**pvf-1 PDGF/VEGF growth factor related, Caenorhabditis elegans [Q9N413]**

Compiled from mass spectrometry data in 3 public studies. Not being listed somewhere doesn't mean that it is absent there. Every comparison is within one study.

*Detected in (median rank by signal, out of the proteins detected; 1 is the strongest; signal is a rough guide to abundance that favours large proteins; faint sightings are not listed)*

* adult worm [no. 970 of 1900 (1 study)]

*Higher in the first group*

* adult day 10 vs adult day 1 — single whole adult Caenorhabditis elegans worms — quantified only in Day 10 (n=10)
* adult day 10 vs adult day 5 — single whole adult Caenorhabditis elegans worms — 1.9-fold (n=10)
* UV-B (60 mJ/cm2, 6 h) vs mock treatment — whole L1 larvae of Caenorhabditis elegans (wild type N2) — 6.4-fold (n=5)
* UV-B (60 mJ/cm2, 6 h) vs mock treatment — whole L1 larvae of Caenorhabditis elegans lin-52(n771) mutants — 3.5-fold (n=5)
* day 5 vs day 1 of adulthood, wild type — whole adult C. elegans worms — 3.1-fold (n=4)
* day 15 vs day 1 of adulthood, wild type — whole adult C. elegans worms — 3.8-fold (n=4)

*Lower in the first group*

* mobility class C vs mobility class A — single whole aged Caenorhabditis elegans worms — 2.1-fold (n=10)
* mobility class C vs mobility class B — single whole aged Caenorhabditis elegans worms — 2.2-fold (n=10)